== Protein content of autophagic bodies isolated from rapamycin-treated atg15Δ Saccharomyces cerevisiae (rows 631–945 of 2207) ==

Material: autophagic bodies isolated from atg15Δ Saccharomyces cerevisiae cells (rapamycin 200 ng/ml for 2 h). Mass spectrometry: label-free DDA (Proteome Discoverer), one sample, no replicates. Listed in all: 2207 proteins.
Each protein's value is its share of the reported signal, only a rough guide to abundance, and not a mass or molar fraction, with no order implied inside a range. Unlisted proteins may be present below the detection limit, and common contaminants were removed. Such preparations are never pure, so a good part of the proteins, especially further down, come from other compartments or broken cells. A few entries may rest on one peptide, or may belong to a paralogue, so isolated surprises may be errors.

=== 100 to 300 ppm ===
• ADH6 NADP-dependent alcohol dehydrogenase 6 [Q04894]
• AIP1 Actin-interacting protein 1 [P46680]
• AVT1 Vacuolar amino acid transporter 1 [P47082]
• BAT2 Branched-chain-amino-acid aminotransferase, cytosolic [P47176]
• BCH1 Protein BCH1 [Q05029]
• BNA1 3-hydroxyanthranilate 3,4-dioxygenase [P47096]
• CCP1 Cytochrome c peroxidase, mitochondrial [P00431]
• COX2 Cytochrome c oxidase subunit 2 [P00410]
• COX5B Cytochrome c oxidase subunit 5B, mitochondrial [P00425]
• CYT1 Cytochrome c1, heme protein, mitochondrial [P07143]
• DAL2 Allantoicase [P25335]
• DPH5 Diphthine methyl ester synthase [P32469]
• DYS1 Deoxyhypusine synthase [P38791]
• ECM29 Proteasome component ECM29 [P38737]
• ERG10 Acetyl-CoA acetyltransferase [P41338]
• ERG2 C-8 sterol isomerase ERG2 [P32352]
• GLC7 Serine/threonine-protein phosphatase PP1-2 [P32598]
• HIS5 Histidinol-phosphate aminotransferase [P07172]
• HMG2 3-hydroxy-3-methylglutaryl-coenzyme A reductase 2 [P12684]
• HPT1 Hypoxanthine-guanine phosphoribosyltransferase [Q04178]
• HXT2 High-affinity glucose transporter HXT2 [P23585]
• IFA38 Very-long-chain 3-oxoacyl-CoA reductase [P38286]
• IST2 Increased sodium tolerance protein 2 [P38250]
• KTR1 Alpha-1,2 mannosyltransferase KTR1 [P27810]
• LCB2 Serine palmitoyltransferase 2 [P40970]
• MAE1 NAD-dependent malic enzyme, mitochondrial [P36013]
• MTD1 Methylenetetrahydrofolate dehydrogenase [NAD(+)] [Q02046]
• MYO3 Myosin-3 [P36006]
• NAP1 Nucleosome assembly protein [P25293]
• NFU1 NifU-like protein, mitochondrial [P32860]
• NIT3 Omega-amidase NIT3 [P49954]
• NOP10 H/ACA ribonucleoprotein complex subunit NOP10 [Q6Q547]
• OAC1 Mitochondrial oxaloacetate transport protein [P32332]
• OPI3 Phosphatidyl-N-methylethanolamine N-methyltransferase [P05375]
• PCM1 Phosphoacetylglucosamine mutase [P38628]
• PRE10 Probable proteasome subunit alpha type-7 [P21242]
• PRE3 Proteasome subunit beta type-1 [P38624]
• PRE6 Proteasome subunit alpha type-4 [P40303]
• PRE7 Proteasome subunit beta type-6 [P23724]
• PRE9 Proteasome subunit alpha type-3 [P23638]
• PTC2 Protein phosphatase 2C homolog 2 [P39966]
• PUP1 Proteasome subunit beta type-2 [P25043]
• PWP1 Periodic tryptophan protein 1 [P21304]
• PYC2 Pyruvate carboxylase 2 [P32327]
• QCR7 Cytochrome b-c1 complex subunit 7, mitochondrial [P00128]
• RAD23 UV excision repair protein RAD23 [P32628]
• RNR1 Ribonucleoside-diphosphate reductase large chain 1 [P21524]
• RPC40 DNA-directed RNA polymerases I and III subunit RPAC1 [P07703]
• RPL8B Large ribosomal subunit protein eL8B [P29453]
• RPN8 26S proteasome regulatory subunit RPN8 [Q08723]
• RTN2 Reticulon-like protein 2 [Q12443]
• RVS161 Reduced viability upon starvation protein 161 [P25343]
• SCS2 Vesicle-associated membrane protein-associated protein SCS2 [P40075]
• SDH2 Succinate dehydrogenase [ubiquinone] iron-sulfur subunit, mitochondrial [P21801]
• SEC18 Vesicular-fusion protein SEC18 [P18759]
• SEY1 Protein SEY1 [Q99287]
• SNF7 Vacuolar-sorting protein SNF7 [P39929]
• SPT5 Transcription elongation factor SPT5 [P27692]
• SUI3 Eukaryotic translation initiation factor 2 subunit beta [P09064]
• SUP35 Eukaryotic peptide chain release factor GTP-binding subunit [P05453]
• TIF35 Eukaryotic translation initiation factor 3 subunit G [Q04067]
• TIM44 Mitochondrial import inner membrane translocase subunit TIM44 [Q01852]
• UGA1 4-aminobutyrate aminotransferase [P17649]
• URA7 CTP synthase 1 [P28274]
• YBR056W Uncharacterized glycosyl hydrolase YBR056W [P38081]
• YGL114W Putative oligopeptide transporter YGL114W [P53134]
• YJU3 Monoglyceride lipase [P28321]
• YLR179C Uncharacterized protein YLR179C [Q06252]
• YMC1 Mitochondrial glycine transporter YMC1 [P32331]
• YMR099C Glucose-6-phosphate 1-epimerase [Q03161]
• YPK2 Serine/threonine-protein kinase YPK2/YKR2 [P18961]
• YRB1 Ran-specific GTPase-activating protein 1 [P41920]
• ZPR1 Zinc finger chaperone ZPR1 [P53303]

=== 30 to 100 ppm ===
• ADP1 Probable ATP-dependent permease [P25371]
• ALD2 Aldehyde dehydrogenase [NAD(P)+] 1 [P47771]
• AMD1 AMP deaminase [P15274]
• ARL1 ADP-ribosylation factor-like protein 1 [P38116]
• ARO3 Phospho-2-dehydro-3-deoxyheptonate aldolase, phenylalanine-inhibited [P14843]
• ARP2 Actin-related protein 2 [P32381]
• ARP3 Actin-related protein 3 [P47117]
• ASP1 L-asparaginase 1 [P38986]
• ATG1 Serine/threonine-protein kinase ATG1 [P53104]
• ATG34 Autophagy-related protein 34 [Q12292]
• ATP15 ATP synthase subunit epsilon, mitochondrial [P21306]
• ATP17 ATP synthase subunit f, mitochondrial [Q06405]
• BCY1 cAMP-dependent protein kinase regulatory subunit [P07278]
• BGL2 Glucan 1,3-beta-glucosidase [P15703]
• BNA6 Nicotinate-nucleotide pyrophosphorylase [carboxylating] [P43619]
• CAR1 Arginase [P00812]
• CBP6 Cytochrome B pre-mRNA-processing protein 6 [P07253]
• CCS1 Superoxide dismutase 1 copper chaperone [P40202]
• CDC14 Tyrosine-protein phosphatase CDC14 [Q00684]
• CDC3 Cell division control protein 3 [P32457]
• CDC37 Hsp90 co-chaperone Cdc37 [P06101]
• CHO1 CDP-diacylglycerol--serine O-phosphatidyltransferase [P08456]
• CHS1 Chitin synthase 1 [P08004]
• CMK2 Calcium/calmodulin-dependent protein kinase II [P22517]
• COQ5 2-methoxy-6-polyprenyl-1,4-benzoquinol methylase, mitochondrial [P49017]
• COQ6 Ubiquinone biosynthesis monooxygenase COQ6, mitochondrial [P53318]
• COX20 Cytochrome c oxidase assembly protein COX20, mitochondrial [Q04935]
• COX9 Cytochrome c oxidase subunit 9, mitochondrial [P07255]
• CRM1 Exportin-1 [P30822]
• CSR1 Phosphatidylinositol transfer protein CSR1 [Q06705]
• CTT1 Catalase T [P06115]
• CWH41 Mannosyl-oligosaccharide glucosidase [P53008]
• CWH43 Protein CWH43 [P25618]
• CYC7 Cytochrome c isoform 2 [P00045]
• DBP2 ATP-dependent RNA helicase DBP2 [P24783]
• DCS1 m7GpppX diphosphatase [Q06151]
• DCS2 Inactive diphosphatase DCS2 [Q12123]
• DDP1 Diphosphoinositol polyphosphate phosphohydrolase DDP1 [Q99321]
• DDR48 Stress protein DDR48 [P18899]
• DET1 Broad-range acid phosphatase DET1 [Q99288]
• DHH1 ATP-dependent RNA helicase DHH1 [P39517]
• DLD2 D-2-hydroxyglutarate--pyruvate transhydrogenase DLD2 [P46681]
• ECM38 Glutathione hydrolase proenzyme [Q05902]
• EDE1 EH domain-containing and endocytosis protein 1 [P34216]
• EHD3 Small ribosomal subunit protein mS47 [P28817]
• ELO1 Fatty acid elongase 1 [P39540]
• ELO3 Fatty acid elongase 3 [P40319]
• EMA19 Efficient mitochondria targeting-associated protein 19 [Q12155]
• EMC2 ER membrane protein complex subunit 2 [P47133]
• EMP47 Protein EMP47 [P43555]
• ERG11 Lanosterol 14-alpha demethylase CYP51 [P10614]
• ERG24 Delta(14)-sterol reductase ERG24 [P32462]
• ERG27 3-keto-steroid reductase ERG27 [Q12452]
• ERG28 Ergosterol biosynthetic protein 28 [P40030]
• ERO1 Endoplasmic oxidoreductin-1 [Q03103]
• ERV1 Mitochondrial FAD-linked sulfhydryl oxidase ERV1 [P27882]
• ERV29 ER-derived vesicles protein ERV29 [P53337]
• FAA4 Long-chain-fatty-acid--CoA ligase 4 [P47912]
• FMP41 Oxaloacetate tautomerase FMP41, mitochondrial [P53889]
• FPR2 Peptidyl-prolyl cis-trans isomerase FPR2 [P32472]
• FSF1 Sideroflexin FSF1 [Q12029]
• GAS1 1,3-beta-glucanosyltransferase GAS1 [P22146]
• GAS3 Probable 1,3-beta-glucanosyltransferase GAS3 [Q03655]
• GCD6 Translation initiation factor eIF2B subunit epsilon [P32501]
• GCY1 Glycerol 2-dehydrogenase (NADP(+)) [P14065]
• GEP4 Phosphatidylglycerophosphatase GEP4, mitochondrial [P38812]
• GET4 Golgi to ER traffic protein 4 [Q12125]
• GIS2 Zinc finger protein GIS2 [P53849]
• GND2 6-phosphogluconate dehydrogenase, decarboxylating 2 [P53319]
• GOR1 Glyoxylate reductase 1 [P53839]
• GPA1 Guanine nucleotide-binding protein alpha-1 subunit [P08539]
• GPI16 GPI transamidase component GPI16 [P38875]
• GPI17 GPI transamidase component GPI17 [Q04080]
• GPP2 Glycerol-1-phosphate phosphohydrolase 2 [P40106]
• GPT2 Glycerol-3-phosphate O-acyltransferase 2 [P36148]
• GSC2 1,3-beta-glucan synthase component GSC2 [P40989]
• HCR1 Eukaryotic translation initiation factor 3 subunit J [Q05775]
• HEM1 5-aminolevulinate synthase, mitochondrial [P09950]
• HFA1 Acetyl-CoA carboxylase, mitochondrial [P32874]
• HNT1 Adenosine 5'-monophosphoramidase HNT1 [Q04344]
• HOG1 Mitogen-activated protein kinase HOG1 [P32485]
• HSP31 Glutathione-independent glyoxalase HSP31 [Q04432]
• HSP42 Heat shock protein 42 [Q12329]
• HTB1 Histone H2B.1 [P02293]
• HXT16 Hexose transporter HXT16 [P47185]
• IKI3 Elongator complex protein 1 [Q06706]
• IMD1 Putative inosine-5'-monophosphate dehydrogenase 1 [P39567]
• INO1 Inositol-3-phosphate synthase [P11986]
• IRC22 Increased recombination centers protein 22 [P40006]
• IRC24 Benzil reductase ((S)-benzoin forming) IRC24 [P40580]
• KAP104 Importin subunit beta-2 [P38217]
• KAP95 Importin subunit beta-1 [Q06142]
• KTR3 Probable mannosyltransferase KTR3 [P38130]
• LAP2 Leucine aminopeptidase 2 [Q10740]
• LCB1 Serine palmitoyltransferase 1 [P25045]
• MAP1 Methionine aminopeptidase 1 [Q01662]
• MAS1 Mitochondrial-processing peptidase subunit beta [P10507]
• MDH2 Malate dehydrogenase, cytoplasmic [P22133]
• MDJ1 DnaJ homolog 1, mitochondrial [P35191]
• MDY2 Ubiquitin-like protein MDY2 [Q12285]
• MET22 3'(2'),5'-bisphosphate nucleotidase [P32179]
• MGM101 Mitochondrial genome maintenance protein MGM101 [P32787]
• MGR1 Mitochondrial inner membrane i-AAA protease supercomplex subunit MGR1 [P25573]
• MLS1 Malate synthase 1 [P30952]
• MNN11 Probable alpha-1,6-mannosyltransferase MNN11 [P46985]
• MNN5 Alpha-1,2-mannosyltransferase MNN5 [P46982]
• MNP1 Large ribosomal subunit protein bL12m [P53163]
• MRI1 Methylthioribose-1-phosphate isomerase [Q06489]
• MRS6 Rab proteins geranylgeranyltransferase component A [P32864]
• MSC7 Putative aldehyde dehydrogenase-like protein YHR039C [P38694]
• MSS51 Protein MSS51, mitochondrial [P32335]
• MXR1 Peptide methionine sulfoxide reductase [P40029]
• NAT1 N-terminal acetyltransferase A complex subunit NAT1 [P12945]
• NOG1 Nucleolar GTP-binding protein 1 [Q02892]
• NOP1 rRNA 2'-O-methyltransferase fibrillarin [P15646]
• NOP2 25S rRNA (cytosine(2870)-C(5))-methyltransferase [P40991]
• NSR1 Nuclear localization sequence-binding protein [P27476]
• NUP120 Nucleoporin NUP120 [P35729]
• OLE1 Acyl-CoA desaturase 1 [P21147]
• OM14 Mitochondrial outer membrane protein OM14 [P38325]
• OST3 Dolichyl-diphosphooligosaccharide--protein glycosyltransferase subunit 3 [P48439]
• OXP1 5-oxoprolinase [P28273]
• OYE3 NADPH dehydrogenase 3 [P41816]
• PBI2 Protease B inhibitor 2 [P0CT04]
• PCS60 Oxalate--CoA ligase [P38137]
• PDR10 ATP-dependent permease PDR10 [P51533]
• PDR16 Phosphatidylinositol transfer protein PDR16 [P53860]
• PDX1 Pyruvate dehydrogenase complex protein X component, mitochondrial [P16451]
• PDX3 Pyridoxamine 5'-phosphate oxidase [P38075]
• PEP1 Vacuolar protein sorting/targeting protein VPS10 [P32319]
• PGA3 Plasma membrane-associated coenzyme Q6 reductase PGA3 [Q12746]
• PHO8 Repressible alkaline phosphatase [P11491]
• PHO86 Inorganic phosphate transporter PHO86 [P46956]
• PMT4 Dolichyl-phosphate-mannose--protein mannosyltransferase 4 [P46971]
• PNS1 Protein PNS1 [Q12412]
• POL30 Proliferating cell nuclear antigen [P15873]
• POM33 Pore membrane protein of 33 kDa [Q12164]
• PRD1 Saccharolysin [P25375]
• PRE1 Proteasome subunit beta type-4 [P22141]
• PRE4 Proteasome subunit beta type-7 [P30657]
• PRE8 Proteasome subunit alpha type-2 [P23639]
• PRS1 Ribose-phosphate pyrophosphokinase 1 [P32895]
• PRS5 Ribose-phosphate pyrophosphokinase 5 [Q12265]
• PUB1 Nuclear and cytoplasmic polyadenylated RNA-binding protein PUB1 [P32588]
• QCR10 Cytochrome b-c1 complex subunit 10, mitochondrial [P37299]
• QNS1 Glutamine-dependent NAD(+) synthetase [P38795]
• RBG2 Ribosome-interacting GTPase 2 [P53295]
• RDI1 Rho GDP-dissociation inhibitor [Q12434]
• RDL1 Thiosulfate:glutathione sulfurtransferase [Q12305]
• RET2 Coatomer subunit delta [P43621]
• RFA1 Replication factor A protein 1 [P22336]
• RIB3 3,4-dihydroxy-2-butanone 4-phosphate synthase [Q99258]
• RIB4 6,7-dimethyl-8-ribityllumazine synthase [P50861]
• RIP1 Cytochrome b-c1 complex subunit Rieske, mitochondrial [P08067]
• RLP24 Ribosome biogenesis protein RLP24 [Q07915]
• RNA1 Ran GTPase-activating protein 1 [P11745]
• RPL17B Large ribosomal subunit protein uL22B [P46990]
• RPL26A Large ribosomal subunit protein uL24A [P05743]
• RPL33B Large ribosomal subunit protein eL33B [P41056]
• RPL7B Large ribosomal subunit protein uL30B [Q12213]
• RPL9B Large ribosomal subunit protein uL6B [P51401]
• RPN10 26S proteasome regulatory subunit RPN10 [P38886]
• RPN11 Ubiquitin carboxyl-terminal hydrolase RPN11 [P43588]
• RPN12 26S proteasome regulatory subunit RPN12 [P32496]
• RPN5 26S proteasome regulatory subunit RPN5 [Q12250]
• RPN6 26S proteasome regulatory subunit RPN6 [Q12377]
• RPN9 26S proteasome regulatory subunit RPN9 [Q04062]
• RPS30B Small ribosomal subunit protein eS30B [P0CX34]
• RPT4 26S proteasome subunit RPT4 [P53549]
• RPT5 26S proteasome regulatory subunit 6A [P33297]
• RPT6 26S proteasome regulatory subunit 8 homolog [Q01939]
• RVB1 RuvB-like protein 1 [Q03940]
• RVS167 Reduced viability upon starvation protein 167 [P39743]
• SBA1 Co-chaperone protein SBA1 [P28707]
• SCJ1 DnaJ-related protein SCJ1 [P25303]
• SEC13 Protein transport protein SEC13 [Q04491]
• SEC23 Protein transport protein SEC23 [P15303]
• SEC28 Coatomer subunit epsilon [P40509]
• SEC7 ADP-ribosylation factor guanine nucleotide-exchange factor SEC7 [P11075]
• SFA1 S-(hydroxymethyl)glutathione dehydrogenase [P32771]
• SFT2 Protein transport protein SFT2 [P38166]
• SHB17 Sedoheptulose 1,7-bisphosphatase [P36136]
• SHP1 UBX domain-containing protein 1 [P34223]
• SIL1 Nucleotide exchange factor SIL1 [Q08199]
• SLA2 Protein SLA2 [P33338]
• SLC1 1-acyl-sn-glycerol-3-phosphate acyltransferase [P33333]
• SOL3 6-phosphogluconolactonase 3 [P38858]
• SPC110 Spindle pole body component 110 [P32380]
• SRP54 Signal recognition particle subunit SRP54 [P20424]
• SSD1 Protein SSD1 [P24276]
• STT3 Dolichyl-diphosphooligosaccharide--protein glycosyltransferase subunit STT3 [P39007]
• SVF1 Ceramide-binding protein SVF1 [Q05515]
• TAO3 Cell morphogenesis protein PAG1 [P40468]
• TIF34 Eukaryotic translation initiation factor 3 subunit I [P40217]
• TIM50 Mitochondrial import inner membrane translocase subunit TIM50 [Q02776]
• TKL2 Transketolase 2 [P33315]
• TMA108 Protein TMA108 [P40462]
• TMA20 Translation machinery-associated protein 20 [P89886]
• TOH1 Probable circularly permuted 1,3-beta-glucanase YJL171C [P46992]
• TPD3 Protein phosphatase PP2A regulatory subunit A [P31383]
• TUL1 Transmembrane E3 ubiquitin-protein ligase 1 [P36096]
• TUP1 General transcriptional corepressor TUP1 [P16649]
• UBC1 Ubiquitin-conjugating enzyme E2 1 [P21734]
• UBC13 Ubiquitin-conjugating enzyme E2 13 [P52490]
• UBC8 Ubiquitin-conjugating enzyme E2-24 kDa [P28263]
• UFD2 E4 ubiquitin-protein ligase UFD2 [P54860]
• URA1 Dihydroorotate dehydrogenase (fumarate) [P28272]
• URA8 CTP synthase 2 [P38627]
• URE2 Transcriptional regulator URE2 [P23202]
• UTP22 U3 small nucleolar RNA-associated protein 22 [P53254]
• VMA8 V-type proton ATPase subunit D [P32610]
• VPS24 Vacuolar protein-sorting-associated protein 24 [P36095]
• VTC1 Vacuolar transporter chaperone complex subunit 1 [P40046]
• VTC2 Vacuolar transporter chaperone complex subunit 2 [P43585]
• YCP4 Flavoprotein-like protein YCP4 [P25349]
• YCR102C Uncharacterized protein YCR102C [P25608]
• YDL086W Putative carboxymethylenebutenolidase [Q07505]
• YET1 Endoplasmic reticulum transmembrane protein 1 [P35723]
• YET3 Endoplasmic reticulum transmembrane protein 3 [Q07451]
• YGR026W Uncharacterized membrane protein YGR026W [P53217]
• YGR054W Eukaryotic translation initiation factor 2A [P53235]
• YIL108W Putative zinc metalloproteinase YIL108W [P40483]
• YIM1 Protein YIM1 [P28625]
• YJL045W Succinate dehydrogenase [ubiquinone] flavoprotein subunit 2, mitochondrial [P47052]
• YLR257W Uncharacterized protein YLR257W [Q06146]
• YLR287C Uncharacterized protein YLR287C [Q05881]
• YLR460C Uncharacterized protein YLR460C [P54007]
• YME2 Mitochondrial escape protein 2 [P32843]
• YML131W Uncharacterized membrane protein YML131W [Q03102]
• YMR027W Damage-control phosphatase YMR027W [Q04371]
• YMR178W Uncharacterized protein YMR178W [Q03219]
• YMR31 Alpha-ketoglutarate dehydrogenase subunit 4, mitochondrial [P19955]
• YOL098C Uncharacterized protein YOL098C [Q12496]
• YPL225W Protein PBDC1 homolog [Q08971]
• YPR010C-A UPF0495 protein YPR010C-A [A5Z2X5]
• YPR127W Putative pyridoxal reductase [Q06494]
• YPT53 GTP-binding protein YPT53 [P36019]
• YPT6 GTP-binding protein YPT6 [Q99260]
• YRO2 Protein YRO2 [P38079]
• YSC83 UPF0744 protein YSC83 [P32792]
• YTA12 Mitochondrial inner membrane m-AAA protease component YTA12 [P40341]
• ZRC1 Vacuolar zinc transporter ZRC1 [P20107]